## Sus scrofa LOC733637 (Myosin light chain 12A)

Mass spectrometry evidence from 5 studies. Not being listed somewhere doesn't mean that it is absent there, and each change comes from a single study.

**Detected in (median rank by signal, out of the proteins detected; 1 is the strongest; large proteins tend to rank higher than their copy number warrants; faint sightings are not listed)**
• lung lower lobe — #92 of 3200 (1 study)
• lung upper lobe — #89 of 2900 (1 study)
• artery — #230 of 2100 (1 study)
• granulosa cells — #560 of 4300 (1 study)
• fermented sausage (Sus scrofa with Lactococcus lactis) — #400 of 1900 (1 study)

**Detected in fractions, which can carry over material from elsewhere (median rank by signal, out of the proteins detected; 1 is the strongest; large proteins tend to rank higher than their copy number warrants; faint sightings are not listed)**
• stomach, decellularized extracellular matrix — #43 of 310 (1 study)
• artery, decellularized extracellular matrix — #550 of 2400 (1 study)